## Arabidopsis thaliana DNA-directed RNA polymerase subunit (At3g25940) [AT3G25940]

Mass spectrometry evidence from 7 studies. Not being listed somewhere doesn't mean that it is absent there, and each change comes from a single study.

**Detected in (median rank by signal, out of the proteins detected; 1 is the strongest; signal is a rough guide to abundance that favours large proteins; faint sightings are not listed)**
- cell suspension culture; no. 2400 of 4800 (1 study)
- seedling; no. 3200 of 6100 (1 study)
- cultured cells; no. 2900 of 4700 (2 studies, 1400 to 4400)
- whole plant; no. 4500 of 10000 (1 study)

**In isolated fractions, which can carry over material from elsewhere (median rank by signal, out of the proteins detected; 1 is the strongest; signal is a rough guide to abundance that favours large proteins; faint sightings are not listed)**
- cell suspension culture, soluble fraction; no. 1700 of 6000 (1 study)

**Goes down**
- light-grown vs dark-grown, in Arabidopsis thaliana cell suspension cultures: 1.8-fold (n=4)

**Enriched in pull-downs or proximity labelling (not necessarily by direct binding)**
- SPL-GFP anti-GFP pull-down vs input, in anti-GFP pull-downs from nuclear extracts of induced inflorescences of Arabidopsis thaliana pSPL:SPL-GFP pAP1:AP1-GR ap1 cal plants at 9 days after induction vs nuclear extracts of induced inflorescences of Arabidopsis thaliana pSPL:SPL-GFP pAP1:AP1-GR ap1 cal plants at 9 days after induction: 250-fold (n=4)